**Protein abundance in adult mouse brain lysate from a Cre-dependent TurboID mouse line (rows 1–335 of 2348)**

Total brain lysate was taken from adult mice carrying a Cre-dependent TurboID biotin ligase allele at the Rosa26 locus. Lysates were pooled across animals of a cohort in which neurons were labelled through viral delivery. This unenriched lysate is the background for neuron-specific streptavidin pull-downs, so it reflects all brain cell types together, not neurons alone.

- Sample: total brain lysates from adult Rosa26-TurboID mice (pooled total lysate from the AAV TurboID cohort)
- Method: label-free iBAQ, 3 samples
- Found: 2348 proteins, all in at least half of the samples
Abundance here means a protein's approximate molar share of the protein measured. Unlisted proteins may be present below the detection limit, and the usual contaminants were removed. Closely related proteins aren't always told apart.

gene	accession	amount (ppm)
Actb	P60710	43000
Tuba1b/Tuba1c	P05213	32000
Tubb4b	P68372	30000
Gapdh	P16858	24000
Ckb	Q04447	24000
Mbp	P04370	23000
Calm3	P0DP28	20000
Ywhaz	P63101	18000
Plp1	P60202	17000
Basp1	Q91XV3	16000
Pebp1	P70296	12000
Ppia	P17742	11000
Tubb2a	Q7TMM9	9800
Atp5f1a	Q03265	9300
H4c1	P62806	8900
Dpysl2	O08553	8800
Ywhae	P62259	8600
Atp5f1b	P56480	8300
Mdh2	P08249	8100
Atp1a2	Q6PIE5	7600
Gpm6a	P35802	6900
Aldoa	P05064	6500
Pkm	P52480	6500
Tpi1	P17751	6200
Sncb	Q91ZZ3	6200
Uchl1	Q9R0P9	6100
Thy1	P01831	5800
Gnao1	P18872	5700
Vdac1	Q60932	5700
Atp1b1	P14094	5500
Gnb1	P62874	5500
Hspa8	P63017	5500
Nrgn	P60761	5400
Atp1a3	Q6PIC6	5300
Syn1	O88935	5000
Tubb3	Q9ERD7	5000
Cfl1	P18760	4800
Actbl2	Q8BFZ3	4700
Fkbp1a	P26883	4700
Mtco2	P00405	4700
Atp5f1d	Q9D3D9	4600
Snap25	P60879	4600
Eno1	P17182	4400
Slc25a4	P48962	4400
Slc1a2	P43006	4300
Snca	O55042	4200
Stxbp1	O08599	4100
Cycs	P62897	4000
Mdh1	P14152	3900
Hba	P01942	3800
Ywhag	P61982	3800
Marcks	P26645	3700
Pgk1	P09411	3500
H2ac12/H2aj/H2ac20/…	Q8CGP6	3500
Ldhb	P16125	3500
Camk2a	P11798	3400
Pgam1	Q9DBJ1	3400
Eno2	P17183	3300
Ndufa4	Q62425	3300
Ca2	P00920	3300
Aco2	Q99KI0	3200
Prdx5	P99029	3100
Rab3a	P63011	3000
Atp6v1g2	Q9WTT4	3000
Hsp90aa1	P07901	3000
Vamp2/Vamp3	P63044	2900
Cnp	P16330	2900
Tubb5	P99024	2900
Ldha	P06151	2800
Prdx2	Q61171	2600
Cltc	Q68FD5	2600
Ywhaq	P68254	2600
Eef1a1	P10126	2600
Idh3a	Q9D6R2	2500
Stx1b	P61264	2500
Atp5f1c	Q91VR2	2500
Hbb-b1	P02088	2500
Atp5mf	P56135	2400
Nsf	P46460	2400
Cox7a2	P48771	2400
Atp5me	Q06185	2400
Pdhb	Q9D051	2400
Atp5po	Q9DB20	2300
Arf5	P84084	2300
Gap43	P06837	2300
Nefl	P08551	2300
Ywhab	Q9CQV8	2300
Aldoc	P05063	2300
Gdi1	P50396	2200
Glul	P15105	2200
Cox6b1	P56391	2200
Ppp3r1	Q63810	2100
Got1	P05201	2100
Uqcrh	P99028	2100
Tuba4a	P68368	2000
Gpi	P06745	2000
Sh3bgrl3	Q91VW3	1900
Mapt	P10637	1900
Hnrnpa2b1	O88569	1900
Atp6v1e1	P50518	1900
S100b	P50114	1900
Pacsin1	Q61644	1900
Cend1	Q9JKC6	1800
Dnm1	P39053	1800
Prdx1	P35700	1800
Got2	P05202	1800
Syngr1	O55100	1700
Snap91	Q61548	1700
Hspe1	Q64433	1700
Cd81	P35762	1700
Nefm	P08553	1700
Gstm1	P10649	1700
Cox4i1	P19783	1700
Rab6b	P61294	1600
Eef1a2	P62631	1600
Prdx6	O08709	1600
Cplx2	P84086	1600
Cs	Q9CZU6	1600
Atp6v1a	P50516	1600
Atp6v0d1	P51863	1600
Atp5pd	Q9DCX2	1600
Hint1	P70349	1600
Cisd1	Q91WS0	1600
Syn2	Q64332	1600
Syt1	P46096	1600
Glud1	P26443	1500
Tppp	Q7TQD2	1500
Tubb4a	Q9D6F9	1500
Uqcrb	Q9D855	1500
Vdac2	Q60930	1500
Fabp5	Q05816	1500
Sptan1	P16546	1500
Ywhah	P68510	1500
Atp6v1b2	P62814	1500
Ppp3ca	P63328	1500
Ndrg2	Q9QYG0	1500
Ckmt1	P30275	1400
Vamp1	Q62442	1400
Stmn1	P54227	1400
Septin5	Q9Z2Q6	1400
Ncam1	P13595	1400
Ndufs6	P52503	1400
Tpm3	P21107	1400
Sh3gl2	Q62420	1400
Atp5pb	Q9CQQ7	1300
Uqcrfs1	Q9CR68	1300
Cox6a1	P43024	1300
Uqcrc2	Q9DB77	1300
Mog	Q61885	1300
Atp5pf	P97450	1300
Pdha1	P35486	1300
Atp1a1	Q8VDN2	1300
Calb1	P12658	1300
Rap1a	P62835	1300
Ly6h	Q9WUC3	1300
Slc25a22	Q9D6M3	1300
Gpm6b	P35803	1200
Rab1a	P62821	1200
Hsp90ab1	P11499	1200
H1-4	P43274	1200
Pfn1	P62962	1200
Sod2	P09671	1200
Vsnl1	P62761	1200
Uqcrc1	Q9CZ13	1200
Atp1b2	P14231	1200
Cltb	Q6IRU5	1200
Slc1a3	P56564	1100
Abat	P61922	1100
Camkv	Q3UHL1	1100
Septin7	O55131	1100
Hk1	P17710	1100
Syp	Q62277	1100
Gfap	P03995	1100
Ube2v1/Ube2v2	Q9CZY3	1100
Ppp2ca/Ppp2cb	P63330	1100
Idh3g	P70404	1100
Sod1	P08228	1000
Hnrnpa3	Q8BG05	1000
Txn	P10639	1000
Ina	P46660	1000
Gstp1/Gstp2	P19157	1000
Sptbn1	Q62261	1000
Hist1h2bp/H2bc1/H2bc7/…	Q8CGP2	1000
Rhoa/Rhoc	Q9QUI0	1000
Pfn2	Q9JJV2	990
Nme2	Q01768	980
Arhgdia	Q99PT1	980
Pea15	Q62048	980
Gnb2	P62880	970
Acat1	Q8QZT1	960
Septin3	Q9Z1S5	960
Calr	P14211	960
Crmp1	P97427	950
Mif	P34884	940
Atp6v0a1	Q9Z1G4	940
Ndufb4	Q9CQC7	920
Tagln3	Q9R1Q8	920
Add1	Q9QYC0	920
Uqcrq	Q9CQ69	910
Clta	O08585	910
Hras	Q61411	890
Ppp1r1b	Q60829	880
Slc6a1	P31648	870
Crym	O54983	870
Gng2	P63213	860
Gdi2	Q61598	840
Napb	P28663	840
Ubc/Ubb	P0CG50	840
Mapre3	Q6PER3	830
Tspan2	Q922J6	810
Mgst3	Q9CPU4	810
Vdac3	Q60931	810
Ran	P62827	810
Acot7	Q91V12	800
Cplx1	P63040	790
Sucla2	Q9Z2I9	790
Map6	Q7TSJ2	780
Hspd1	P63038	780
Cnrip1	Q5M8N0	780
Vcp	Q01853	770
Ppp2r1a	Q76MZ3	770
Cyc1	Q9D0M3	770
Ppp1ca	P62137	760
Pcmt1	P23506	750
Tkt	P40142	750
Hpca	P84075	740
Rpl22	P67984	740
Lasp1	Q61792	740
Amph	Q7TQF7	740
Eif5a	P63242	740
Idh3b	Q91VA7	740
Sirt2	Q8VDQ8	730
Cdc42	P60766	730
Scamp5	Q9JKD3	730
Arpc4	P59999	730
Mapk1	P63085	720
Map2	P20357	720
Dstn	Q9R0P5	720
Ap2s1	P62743	710
Ndufs1	Q91VD9	710
Slc6a11	P31650	710
Pura	P42669	700
Cntn1	P12960	680
Atp2b2	Q9R0K7	680
Cotl1	Q9CQI6	670
Camk2b	P28652	670
Rps25	P62852	660
Capza2	P47754	650
Cadm3	Q99N28	650
Dlat	Q8BMF4	650
Ntm	Q99PJ0	640
Dynlrb1	P62627	640
Ap2a1	P17426	640
Ube2n	P61089	640
Slc25a12	Q8BH59	640
Fscn1	Q61553	630
Rab14	Q91V41	620
Phf24	Q80TL4	620
Prdx3	P20108	610
Ap2b1	Q9DBG3	600
Ptms	Q66JR8	600
Cadm2	Q8BLQ9	590
Ndufa13	Q9ERS2	590
Ndufa8	Q9DCJ5	590
Ptma	P26350	590
Tpt1	P63028	580
Map1a	Q9QYR6	580
Rab7a	P51150	580
Myl12b/Myl9	Q3THE2	580
Slc25a5	P51881	570
Hnrnpk	P61979	570
Wdr1	O88342	570
H1-3/H1-2	P43277	570
Ranbp1	P34022	560
Timm9	Q9WV98	560
Arpc2	Q9CVB6	560
Cap1	P40124	550
Nptn	P97300	550
Slc25a3	Q8VEM8	550
Ap2m1	P84091	550
Pcbp1	P60335	540
Atp6v1h	Q8BVE3	540
Rab5a	Q9CQD1	540
Ndufa7	Q9Z1P6	530
Sdha	Q8K2B3	530
Rab3c	P62823	530
Ndufv1	Q91YT0	530
Calb2	Q08331	530
Ncald	Q91X97	530
Lin7a	Q8JZS0	530
Ak1	Q9R0Y5	520
Gatd3	Q9D172	520
Ndufb9	Q9CQJ8	520
Pygb	Q8CI94	520
Ndufb11	O09111	520
Hnrnpd	Q60668	510
Gda	Q9R111	510
Cox6c	Q9CPQ1	510
Hspa4	Q61316	510
Septin11	Q8C1B7	510
Mag	P20917	510
Phgdh	Q61753	510
Ndufa10	Q99LC3	510
Oxct1	Q9D0K2	500
Rtn1	Q8K0T0	500
Dlst	Q9D2G2	500
Capzb	P47757	500
Pfkm	P47857	500
Epb41l3	Q9WV92	500
Sv2a	Q9JIS5	490
Ndufa12	Q7TMF3	490
Vim	P20152	490
Septin8	B7ZC46	490
Dld	O08749	490
Glo1	Q9CPU0	480
Arpc5l	Q9D898	480
Stx1a	O35526	480
Ptges3	Q9R0Q7	480
Actr2	P61161	480
Hspa12a	Q8K0U4	480
Rab11b	P46638	480
Uba1	Q02053	470
Skp1	Q9WTX5	470
Ndufs3	Q9DCT2	470
Cox5b	P19536	470
Psmb6	Q60692	470
Septin6	Q9R1T4	460
Ogdh	Q60597	460
Hpcal4	Q8BGZ1	460
Negr1	Q80Z24	460
Immt	Q8CAQ8	460
Etfb	Q9DCW4	450
Actr1b	Q8R5C5	450
Ctbp1	O88712	440
Park7	Q99LX0	440

The top of the list is made up of cytoskeletal proteins (actin, tubulins), glycolytic enzymes, 14-3-3 proteins and mitochondrial ATP synthase, together with myelin proteins Mbp and Plp1 from oligodendrocytes and synaptic proteins such as Snap25, Syn1 and synucleins. Hemoglobin alpha comes from blood retained in the tissue. The lysate was pooled across animals, so the replicates are repeat measurements of one pooled sample, not separate mice.